# Escherichia coli rplF (Large ribosomal subunit protein uL6)

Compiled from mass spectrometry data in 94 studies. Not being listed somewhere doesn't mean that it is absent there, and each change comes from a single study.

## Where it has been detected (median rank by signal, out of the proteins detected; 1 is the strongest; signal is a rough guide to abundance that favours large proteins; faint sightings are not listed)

cultured cells (Escherichia coli with Escherichia phage hildybeyeler)  #5 of 2400 (1 study)
biofilm  #22 of 2100 (2 studies, 9 to 36)
cultured cells (Escherichia coli with Escherichia virus T7)  #28 of 2700 (1 study)
cultured cells (Escherichia coli with Eggerthella lenta)  #29 of 1300 (1 study)
cultured cells  #37 of 1600 (72 studies, middle half 23 to 73)
adhered cells  #41 of 1000 (1 study)
cultured cells (Escherichia coli with Piromyces finnis)  #58 of 1600 (1 study)
SNU-C5 cells (Homo sapiens with Escherichia coli)  #2600 of 9100 (1 study)

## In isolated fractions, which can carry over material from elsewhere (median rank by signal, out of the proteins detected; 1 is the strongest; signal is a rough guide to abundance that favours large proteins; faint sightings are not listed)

colony biofilm, outer membrane and extracellular matrix  #7 of 610 (1 study)
cultured cells, 50S ribosomal subunits  #8 of 560 (1 study)
cultured cells, 50S ribosomal particles  #10 of 860 (1 study)
cultured cells, ribosomes  #8 of 460 (2 studies, 4 to 11)
cultured cells, 40S particles  #12 of 1000 (1 study)
cultured cells, Tris-soluble fraction  #13 of 830 (1 study)
cultured cells, soluble fraction  #37 of 2100 (1 study)
cultured cells, protein aggregates  #41 of 2400 (1 study)
cultured cells, soluble high molecular weight fraction  #41 of 1800 (1 study)
cultured cells, inclusion bodies  #34 of 1100 (1 study)
cultured cells, insoluble fraction  #53 of 1500 (4 studies, 16 to 77)
cultured cells, biomineralized gold nanoparticles  #26 of 230 (1 study)
cultured cells, 20S particles  #71 of 1100 (1 study)
cultured cells, extracellular vesicles  #69 of 660 (2 studies, 36 to 100)
cultured cells, membranes  #110 of 1600 (2 studies, 29 to 190)
cultured cells, 30S ribosomal particles  #90 of 1000 (1 study)
cultured cells, membrane vesicles, gradient fraction 11  #120 of 1900 (1 study)
cultured cells, membrane vesicles, gradient fraction 10  #110 of 1100 (1 study)
cultured cells, OOPS interphase  #100 of 1100 (1 study)
cultured cells, membrane vesicles  #130 of 1500 (1 study)
cultured cells, membrane vesicles, gradient fraction 8  #160 of 2000 (1 study)
cultured cells, Tris/SDS-soluble fraction  #100 of 650 (1 study)
cultured cells, membrane vesicles, gradient fraction 7  #180 of 2000 (1 study)
cultured cells, Tris/Triton X-100-soluble fraction  #120 of 820 (1 study)
cultured cells, membrane vesicles, gradient fraction 6  #200 of 2000 (1 study)
cultured cells, cell surface  #120 of 700 (1 study)
cultured cells, membrane vesicles, gradient fraction 5  #210 of 2000 (1 study)
cultured cells, membrane vesicles, gradient fraction 3  #190 of 1600 (1 study)
cultured cells, membrane vesicles, gradient fraction 4  #240 of 2000 (1 study)
culture medium (Escherichia phage lambda with Escherichia coli)  #410 of 1500 (1 study)

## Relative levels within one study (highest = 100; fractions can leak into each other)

fractions of cultured cells: Tris-soluble fraction 100, Tris/SDS-soluble fraction 36, Tris/Triton X-100-soluble fraction 34

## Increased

periplasmic hGH production (OmpA signal peptide) vs empty vector, in Escherichia coli W3110 Δrha cells carrying a rhamnose-inducible expression vector, grown in LB: 1.6x (n=3)
45 min outgrowth vs stationary phase (0 min), in Escherichia coli K-12 cells growing in LB: 2.1x (n=2)
90 min outgrowth vs stationary phase (0 min), in Escherichia coli K-12 cells growing in LB: 5.4x (n=2)
corramycin (0.125x MIC) vs DMSO, in Escherichia coli ATCC 25922 cells grown in LB to early stationary phase: 1.7x (n=4)
lyophilized vs flash-frozen cell pellets before bead-beating, in cultured Escherichia coli K-12 MG1655 cells grown in LB broth: 1.6x (n=5)
EPEC-0 infection (2 h) vs uninfected, in human SNU-C5 colorectal cancer cells: 8.4x (n=2)
EPEC-1 infection (2 h) vs uninfected, in human SNU-C5 colorectal cancer cells: 45x (n=2)
EPEC-2 infection (2 h) vs uninfected, in human SNU-C5 colorectal cancer cells: 36x (n=2)
EPEC-1 TirAA infection (2 h) vs uninfected, in human SNU-C5 colorectal cancer cells: 52x (n=2)

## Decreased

40S particles vs 50S particles, both in rneΔMTS strain, in 40S particles from sucrose gradients of Escherichia coli K-12 cells vs 50S ribosomal particles from sucrose gradients of Escherichia coli K-12 cells: 3.1x (n=4)
K4M-derived strains (cnFDH) vs K4e parent (psFDH), during mevalonate production, in formatotrophic engineered Escherichia coli strains carrying a mevalonate pathway plasmid, grown on formate and glucose: 1.5x (n=4)
K4M* strain vs K4e parental strain, during mevalonate production, in engineered formatotrophic Escherichia coli K4 strains carrying the mevalonate pathway plasmid: 1.5x (n=4)
evolved K4Me2 vs K4e parental strain, during mevalonate production, in engineered formatotrophic Escherichia coli K4 strains carrying the mevalonate pathway plasmid: 1.6x (n=4)
K4M* strain vs K4e parental strain, in engineered formatotrophic Escherichia coli K4 strains: 1.5x (n=3)

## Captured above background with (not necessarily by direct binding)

PL10 probe enrichment vs DMSO, in probe-labelled proteins enriched from live Escherichia coli K12 ΔpdxJ cells: 7.1x (n=3)

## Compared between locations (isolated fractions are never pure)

Tris/Triton X-100-soluble fraction vs Tris-soluble fraction, in Escherichia coli K-12 MG1655 cells grown in LB to early stationary phase: 1.8x lower (n=3)
Tris/SDS-soluble fraction vs Tris-soluble fraction, in Escherichia coli K-12 MG1655 cells grown in LB to early stationary phase: 2.9x lower (n=3)
outer membrane vesicles vs parent whole bacteria, in Escherichia coli cultured cells: 7.7x higher (n=3)